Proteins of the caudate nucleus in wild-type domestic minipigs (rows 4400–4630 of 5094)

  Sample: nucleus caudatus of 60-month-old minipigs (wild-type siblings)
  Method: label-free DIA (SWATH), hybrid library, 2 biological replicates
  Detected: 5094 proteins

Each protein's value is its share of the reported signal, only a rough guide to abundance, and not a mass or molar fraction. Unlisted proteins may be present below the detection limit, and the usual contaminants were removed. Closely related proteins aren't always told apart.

Gene name	Protein	Abundance (ppm)	Seen in
SMIM18	Small integral membrane protein 18	3.2	1/2
KNDC1	Kinase non-catalytic C-lobe domain containing 1	3.2	1/2
IP6K1	Kinase	3.2	2/2
GGCT	Gamma-glutamylcyclotransferase	3.2	2/2
LSM14A	LSm14A	3.1	2/2
TMEM160	Transmembrane protein 160	3.1	1/2
IKBKB	Inhibitor of nuclear factor kappa-B kinase subunit beta	3.1	2/2
SH3BP1	SH3 domain binding protein 1	3.1	2/2
MTUS2	Microtubule associated scaffold protein 2	3.1	2/2
SUPT16H	FACT complex subunit	3.1	2/2
HYPK	Huntingtin-interacting protein K	3.1	2/2
VPS13D	Vacuolar protein sorting 13 homolog D	3.1	2/2
SUGCT	Succinyl-CoA:glutarate CoA-transferase	3.1	1/2
TMEM258	Dolichyl-diphosphooligosaccharide-protein glycosyltransferase subunit TMEM258	3.1	2/2
COMMD2	COMM domain containing 2	3.1	1/2
STX8	Syntaxin-8	3.1	2/2
LRRC4C	Leucine rich repeat containing 4C	3.1	2/2
NUP205	Nucleoporin 205	3.1	2/2
SCPEP1	Carboxypeptidase	3.1	2/2
FBXO21	F-box only protein 21	3.1	2/2
POLR2E	DNA-directed RNA polymerases I, II, and III subunit RPABC1	3.1	2/2
NKD2	Protein naked cuticle homolog	3.1	2/2
LSM1	U6 snRNA-associated Sm-like protein LSm1	3.1	1/2
FGFR2	Fibroblast growth factor receptor	3	2/2
VPS37A	Vacuolar protein sorting-associated protein 37A	3	2/2
TAOK3	Serine/threonine-protein kinase TAO3	3	2/2
ZZEF1	Zinc finger ZZ-type and EF-hand domain containing 1	3	2/2
RASD2	RASD family member 2	3	2/2
DENND5B	DENN domain containing 5B	3	1/2
FBLL1	Fibrillarin like 1	3	2/2
ZNRD2	Sjoegren syndrome/scleroderma autoantigen 1 isoform 1	3	1/2
TMEM178B	Transmembrane protein 178B	3	2/2
MRPS18B	Small ribosomal subunit protein mS40	3	2/2
PCNA	DNA sliding clamp PCNA	3	2/2
JAM2	Junctional adhesion molecule B	3	2/2
STK4	Serine/threonine-protein kinase 4	3	2/2
IKBKG	NF-kappa-B essential modulator	3	2/2
KAZN	Kazrin, periplakin interacting protein	3	2/2
LYST	Lysosomal-trafficking regulator	3	2/2
PM20D1	Peptidase M20 domain containing 1	2.9	1/2
WDR18	WD repeat-containing protein 18	2.9	2/2
CMC2	COX assembly mitochondrial protein	2.9	2/2
HABP4	Hyaluronan binding protein 4	2.9	2/2
OSBPL11	Oxysterol-binding protein	2.9	2/2
CBLN1	Cerebellin 1 precursor	2.9	1/2
KLHL11	Kelch-like protein 11	2.9	2/2
EI24	EI24 autophagy associated transmembrane protein	2.9	2/2
NWD2	NACHT and WD repeat domain-containing protein 2	2.9	1/2
CHCHD2	Coiled-coil-helix-coiled-coil-helix domain containing 2	2.9	2/2
MRPS31	Small ribosomal subunit protein mS31	2.9	2/2
EXOSC6	Exosome complex component MTR3	2.9	2/2
METTL26	Methyltransferase-like 26	2.9	2/2
PIP4P2	Phosphatidylinositol-4,5-bisphosphate 4-phosphatase	2.9	1/2
DPY19L3	Dpy-19 like C-mannosyltransferase 3	2.9	1/2
GSDMD	Gasdermin-D	2.9	2/2
FBXL15	F-box/LRR-repeat protein 15	2.9	1/2
LPP	LIM domain containing preferred translocation partner in lipoma	2.9	2/2
PRRC2A	Proline rich coiled-coil 2A	2.9	2/2
CROCC2	Ciliary rootlet coiled-coil, rootletin family member 2	2.9	1/2
ZC3H15	Zinc finger CCCH domain-containing protein 15	2.9	2/2
SEZ6	Seizure related 6 homolog	2.9	1/2
LOC100154179	Golgi pH regulator A isoform 1	2.9	2/2
SPECC1L	Cytospin-A	2.9	1/2
UBE2G2	Ubiquitin-conjugating enzyme E2 G2	2.9	2/2
GABRA3	Gamma-aminobutyric acid type A receptor subunit alpha3	2.8	2/2
USP35	Ubiquitin carboxyl-terminal hydrolase	2.8	2/2
LMF2	Lipase maturation factor	2.8	2/2
ANKH	ANKH inorganic pyrophosphate transport regulator	2.8	1/2
ARPP21	cAMP regulated phosphoprotein 21	2.8	1/2
NDUFC1	NADH dehydrogenase [ubiquinone] 1 subunit C1, mitochondrial	2.8	1/2
ORC4	Origin recognition complex subunit 4	2.8	1/2
UBE3B	Ubiquitin-protein ligase E3B	2.8	1/2
TMEM167A	Protein kish	2.8	1/2
B3GLCT	Beta-1,3-glucosyltransferase	2.8	2/2
WLS	Protein wntless homolog isoform X1	2.8	1/2
TMEM94	Transmembrane protein 94	2.8	2/2
A0A287AG77	Uncharacterized protein	2.8	1/2
ISLR2	Immunoglobulin superfamily containing leucine-rich repeat protein 2	2.8	2/2
TUBGCP4	Gamma-tubulin complex component	2.8	2/2
SCN3A	Sodium channel protein	2.8	2/2
RNF25	E3 ubiquitin-protein ligase RNF25	2.8	2/2
EMC3	ER membrane protein complex subunit 3	2.8	2/2
TRMT112	Multifunctional methyltransferase subunit TRM112-like protein	2.8	2/2
A0A287AB51	Uncharacterized protein	2.8	2/2
RGS9	Regulator of G-protein signaling 9	2.8	2/2
DENND1A	DENN domain containing 1A	2.8	2/2
SERHL2	Serine hydrolase like 2	2.7	2/2
NCKAP1L	NCK associated protein 1 like	2.7	2/2
IRF3	Interferon regulatory factor 3	2.7	2/2
CTSF	Cathepsin F	2.7	2/2
ZDHHC18	Stratifin	2.7	2/2
I3L7X7	Thioesterase domain-containing protein	2.7	1/2
WDR20	WD repeat-containing protein 20	2.7	2/2
RIC8B	Synembryn	2.7	2/2
MRPS2	Small ribosomal subunit protein uS2m	2.7	2/2
PALMD	Palmdelphin	2.7	2/2
ADORA2A	Adenosine receptor A2	2.7	2/2
SMARCA4	SWI/SNF related, matrix associated, actin dependent regulator of chromatin, subfamily a, member 4	2.7	2/2
GPC6	Glypican-6	2.7	1/2
ARFGAP3	ADP-ribosylation factor GTPase-activating protein 3	2.7	2/2
XKR4	XK-related protein	2.7	2/2
TAPBP	Tapasin	2.7	2/2
HGH1	Protein HGH1 homolog	2.7	1/2
SMYD3	Histone-lysine N-methyltransferase SMYD3	2.7	2/2
IGF2R	Cation-independent mannose-6-phosphate receptor	2.7	2/2
TMEM50B	Transmembrane protein 50B	2.7	2/2
CERS6	sphingosine N-acyltransferase	2.7	1/2
SUN2	Sad1 and UNC84 domain containing 2	2.6	2/2
NR2C2AP	Nuclear receptor 2C2-associated protein	2.6	2/2
TTC9C	Tetratricopeptide repeat protein 9C	2.6	2/2
PODXL2	Podocalyxin like 2	2.6	2/2
LA-DRB-d	HLA class II histocompatibility antigen, DRB1-4 beta chain isoform X2	2.6	2/2
HNRNPLL	Heteroous nuclear ribonucleoprotein L like	2.6	2/2
LRRC49	Leucine-rich repeat-containing protein 49	2.6	2/2
PDLIM7	PDZ and LIM domain protein 7	2.6	2/2
BEGAIN	Brain enriched guanylate kinase associated	2.6	1/2
TGFBR3	Transforming growth factor beta receptor type 3	2.6	2/2
PISD	Phosphatidylserine decarboxylase proenzyme, mitochondrial	2.6	1/2
BACE1	Beta-secretase 1	2.6	2/2
NECAP2	Adaptin ear-binding coat-associated protein 2 isoform 1	2.6	2/2
WDR45B	WD repeat domain phosphoinositide-interacting protein 3	2.6	2/2
GNG8	Guanine nucleotide-binding protein subunit gamma	2.6	2/2
CIB1	Calcium and integrin-binding protein 1	2.6	2/2
IGHM	Ig mu chain C region	2.6	2/2
MFN1	Mitochondrial mitofusin 1	2.6	1/2
FAM117B	Family with sequence similarity 117 member B	2.6	2/2
BNIP2	BCL2 interacting protein 2	2.6	2/2
FEN1	Flap endonuclease 1	2.6	2/2
MRPL49	Large ribosomal subunit protein mL49	2.6	2/2
XPNPEP3	Xaa-Pro aminopeptidase 3	2.6	2/2
CD276	CD276 antigen	2.5	2/2
ABCB6	ATP-binding cassette sub-family B member 6	2.5	2/2
CRACD	Capping protein inhibiting regulator of actin dynamics	2.5	2/2
AFG2B	ATPase family gene 2 protein homolog B	2.5	2/2
CIAO2A	Cytosolic iron-sulfur assembly component 2A	2.5	2/2
CDC23	Cell division cycle protein 23 homolog	2.5	2/2
STX5	Syntaxin-5	2.5	1/2
PHACTR2	Phosphatase and actin regulator	2.5	2/2
AMPD3	AMP deaminase	2.5	2/2
ATRN	Attractin	2.5	2/2
VWA5A	von Willebrand factor A domain-containing protein 5A	2.5	1/2
B2M	Beta-2-microglobulin	2.5	2/2
GALNS	N-acetylgalactosamine-6-sulfatase	2.5	2/2
GRAMD2B	GRAM domain containing 2B	2.5	2/2
ZNF706	Zinc finger protein 706	2.5	2/2
LRFN4	Leucine-rich repeat and fibronectin type-III domain-containing protein 4	2.5	1/2
EIF1	Eukaryotic translation initiation factor 1	2.5	1/2
KRIT1	Krev interaction trapped protein 1	2.5	2/2
ARMH3	Armadillo like helical domain containing 3	2.5	2/2
BLTP1	Bridge-like lipid transfer protein family member 1	2.5	2/2
A0A287AFM5		2.5	1/2
SELENOW	Selenoprotein W	2.5	2/2
ARHGAP6	Rho GTPase-activating protein 36	2.4	1/2
C9orf72	C9orf72-SMCR8 complex subunit	2.4	2/2
LSM14B	LSM family member 14B	2.4	2/2
SIRT3	Sirtuin 3	2.4	2/2
SORBS3	Sorbin and SH3 domain containing 3	2.4	1/2
MVB12A	Multivesicular body subunit 12A	2.4	2/2
PREX2	Phosphatidylinositol 3,4,5-trisphosphate-dependent Rac exchanger 2 protein	2.4	1/2
NDUFA3	NADH dehydrogenase [ubiquinone] 1 alpha subcomplex subunit 3	2.4	1/2
DOHH	Deoxyhypusine hydroxylase	2.4	2/2
RASAL2	RAS protein activator like 2	2.4	2/2
SLC43A2	Large neutral amino acids transporter small subunit 4	2.4	2/2
TMEM245	Catenin alpha like 1	2.4	2/2
ADGRL2	Adhesion G protein-coupled receptor L2	2.4	1/2
STARD3NL	Probably STARD3NL	2.4	2/2
ALG9	Mannosyltransferase	2.4	1/2
TRAF3	TNF receptor-associated factor	2.4	2/2
GET1	Guided entry of tail-anchored proteins factor 1	2.4	2/2
EPHB3	Ephrin type-B receptor 3	2.4	2/2
BIRC6	Dual E2 ubiquitin-conjugating enzyme/E3 ubiquitin-protein ligase BIRC6	2.4	1/2
NLE1	Notchless protein homolog 1	2.4	1/2
MRE11	Double-strand break repair protein	2.4	1/2
gag	Gag	2.4	2/2
TBC1D9B	TBC1 domain family member 9B	2.4	2/2
MRPS28	28S ribosomal protein S28, mitochondrial	2.4	2/2
RETREG3	Reticulophagy regulator 3	2.4	1/2
SRP19	Signal recognition particle 19 kDa protein	2.4	1/2
A0A5G2R965	Uncharacterized protein	2.3	2/2
VARS2	Valine--tRNA ligase, mitochondrial	2.3	1/2
TARS3	threonine--tRNA ligase	2.3	2/2
BAALC	Brain and acute leukemia cytoplasmic protein	2.3	2/2
KCND2	A-type voltage-gated potassium channel KCND2	2.3	1/2
GABRD	Gamma-aminobutyric acid receptor subunit delta	2.3	2/2
FAM120C	Family with sequence similarity 120 member C	2.3	2/2
MCFD2	Multiple coagulation factor deficiency 2, ER cargo receptor complex subunit	2.3	1/2
EPB41L4B	Band 4.1-like protein 5	2.3	1/2
ASC	Apoptosis-associated speck-like protein containing a CARD	2.3	2/2
NAT14	Probable N-acetyltransferase 14	2.3	1/2
UGDH	UDP-glucose 6-dehydrogenase	2.3	2/2
SUPT5H	Transcription elongation factor SPT5	2.3	2/2
RBM3	RNA-binding protein 3	2.3	2/2
PABPC1L2A	Poly(A) binding protein cytoplasmic 1 like 2A	2.3	2/2
PJA2	RING-type E3 ubiquitin transferase	2.3	2/2
C13H3orf18	Chromosome 13 C3orf18 homolog	2.3	2/2
EMB	Embigin	2.3	2/2
MRPL47	Large ribosomal subunit protein uL29m	2.3	1/2
JPT2	Jupiter microtubule associated homolog 2	2.3	2/2
NAA35	N-alpha-acetyltransferase 35, NatC auxiliary subunit	2.2	2/2
ZNF638	Zinc finger protein 638	2.2	2/2
ZDHHC5	Palmitoyltransferase	2.2	2/2
GLT8D1	Glycosyltransferase 8 domain-containing protein 1	2.2	1/2
NPDC1	Neural proliferation, differentiation and control 1	2.2	2/2
UPF3B	UPF3B regulator of nonsense mediated mRNA decay	2.2	1/2
MEMO1	Protein MEMO1	2.2	2/2
DNAJC2	DnaJ homolog subfamily C member 2	2.2	2/2
MRPL24	Large ribosomal subunit protein uL24m	2.2	1/2
LRCH2	Leucine rich repeats and calponin homology domain containing 2	2.2	1/2
PUM1	Pumilio homolog 1	2.2	1/2
ZC3H7B	Zinc finger CCCH domain-containing protein 7B	2.2	1/2
KCTD21	Potassium channel tetramerisation domain containing 21	2.2	2/2
XRCC5	X-ray repair cross-complementing protein 5	2.2	2/2
PPM1K	Protein phosphatase Mn(2+)-dependent 1K	2.2	1/2
TRMT10C	tRNA methyltransferase 10 homolog C	2.2	1/2
UNC5A	Netrin receptor UNC5	2.2	1/2
ARG2	Arginase	2.2	1/2
LEMD3	Inner nuclear membrane protein Man1	2.2	2/2
BAG2	BAG family molecular chaperone regulator 2	2.2	2/2
DRD1	D(1A) dopamine receptor	2.2	1/2
UBE2E2	E2 ubiquitin-conjugating enzyme	2.2	2/2
PNKD	Uncharacterized protein	2.2	1/2
DLC1	Rho GTPase-activating protein 7	2.2	2/2
PRKCI	Protein kinase C	2.1	2/2
NUP85	Nuclear pore complex protein Nup85	2.1	2/2
GLDC	Glycine cleavage system P protein	2.1	1/2
LRRC73	Leucine-rich repeat-containing protein 73	2.1	1/2
A0A4X1VA51	Stromal interaction molecule 2	2.1	2/2
FBXW11	F-box and WD repeat domain containing 11	2.1	2/2
DDX3X	RNA helicase	2.1	2/2
RILPL1	RILP-like protein 1	2.1	2/2
PTPRM	protein-tyrosine-phosphatase	2.1	2/2